## Sus scrofa LIN7A, Protein lin-7 homolog

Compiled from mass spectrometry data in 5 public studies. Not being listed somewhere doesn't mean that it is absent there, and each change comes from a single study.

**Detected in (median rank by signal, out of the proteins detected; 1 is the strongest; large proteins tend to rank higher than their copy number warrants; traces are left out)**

* cerebral cortex; no. 560 of 4600 (1 study)
* caudate nucleus; no. 860 of 5100 (1 study)
* sperm; no. 600 of 1700 (1 study)
* sperm; no. 810 of 1800 (1 study)
* pituitary gland; no. 3200 of 6400 (1 study)

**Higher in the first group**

* backfat of Ningxiang barrow pigs | 240 days vs 60 days of age | 1.4-fold (n=3)
* backfat of Ningxiang barrow pigs | 360 days vs 60 days of age | 1.5-fold (n=3)